Caenorhabditis elegans DNA-directed RNA polymerase II subunit RPB1 (ama-1)

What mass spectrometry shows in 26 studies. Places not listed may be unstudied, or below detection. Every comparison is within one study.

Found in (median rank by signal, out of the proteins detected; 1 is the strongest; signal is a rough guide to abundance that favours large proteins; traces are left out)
  young adult: #590 of 5200 (2 studies, 280 to 890)
  gonad: #490 of 2500 (1 study)
  whole animal: #910 of 5000 (3 studies, 800 to 980)
  embryo: #610 of 1900 (1 study)
  gravid adult: #1300 of 3400 (1 study)
  whole organism: #1400 of 4100 (6 studies, 1300 to 1900)
  larva: #1400 of 3300 (1 study)
  dauer larva: #1500 of 3100 (1 study)
  L4 larva: #2300 of 6000 (1 study)
  whole body: #2100 of 5100 (7 studies, 940 to 2500)

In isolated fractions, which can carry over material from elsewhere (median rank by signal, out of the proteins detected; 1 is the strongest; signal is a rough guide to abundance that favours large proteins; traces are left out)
  whole-animal lysate, insoluble fraction: #490 of 2700 (1 study)
  whole animal, polysomes: #810 of 2900 (1 study)
  whole animal, insoluble fraction: #940 of 3900 (1 study)
  whole-animal lysate, soluble fraction: #990 of 4000 (1 study)
  L4 larva, mitochondria: #1500 of 5900 (1 study)

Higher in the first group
  adult day 10 vs adult day 1, in single whole adult Caenorhabditis elegans worms: 1.9x (n=10)
  adult day 10 vs adult day 5, in single whole adult Caenorhabditis elegans worms: 1.6x (n=10)

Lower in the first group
  added Sip1 vs no added chaperone, in soluble fraction of lysate from non-synchronized hsp-17 deletion Caenorhabditis elegans heated at 37 °C: 2.3x (n=4)
  day 5 vs day 1 of adulthood, wild type, in whole adult C. elegans worms: 2.3x (n=4)
  daf-2(e1370) vs wild type, both at day 15 of adulthood, in whole adult C. elegans worms: 2.4x (n=4)

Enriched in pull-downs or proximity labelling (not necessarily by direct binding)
  UV-crosslinked vs non-crosslinked oligo(dT) capture, wild type, in oligo(dT) pull-downs from young adult wild-type Caenorhabditis elegans worms: 7.8x (n=2)
  RPB-9::OLLAS pull-down vs wild-type N2 control pull-down, in anti-OLLAS pull-downs from young adult Caenorhabditis elegans: 4x (n=4, technical repeats)

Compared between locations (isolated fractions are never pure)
  gonad vs intestine, single-worm tissue, in Caenorhabditis elegans: 140x higher (n=6)
  gonad vs intestine, tissue pooled from five worms, in Caenorhabditis elegans: 10x higher (n=4)